**Metabolites in human skeletal muscle of untrained obese adults by HILIC negative-mode LC-MS**

Skeletal muscle biopsies from obese adults were sampled at their first visit, before three months of mild-intensity exercise training. Extracts were analyzed by hydrophilic interaction chromatography coupled to mass spectrometry in negative ionization mode, which favors acidic and polar compounds.

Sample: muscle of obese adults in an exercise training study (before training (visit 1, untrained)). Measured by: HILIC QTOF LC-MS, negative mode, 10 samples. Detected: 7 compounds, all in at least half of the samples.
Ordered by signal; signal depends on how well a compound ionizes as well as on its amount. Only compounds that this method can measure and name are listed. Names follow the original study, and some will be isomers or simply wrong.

| rank | molecule |
| --- | --- |
| 1 | Glutamine |
| 2 | Glutamic acid |
| 3 | Stearic acid |
| 4 | Oleic acid |
| 5 | Hexose |
| 6 | Aspartic acid |
| 7 | Xanthine |

Glutamine, the most abundant free amino acid in skeletal muscle, gives the strongest signal, followed by glutamate. Stearic and oleic acids are also detected.